**Daphnia magna APZ42_026670, Cystatin-like protein [A0A164S2L7]**

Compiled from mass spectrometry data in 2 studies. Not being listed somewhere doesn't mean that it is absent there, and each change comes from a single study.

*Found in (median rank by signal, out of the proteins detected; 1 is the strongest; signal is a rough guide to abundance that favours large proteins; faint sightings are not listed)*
- whole body; rank 430 of 4400 (1 study)
- whole organism; rank 680 of 2300 (1 study)
- gut; rank 2100 of 5000 (1 study)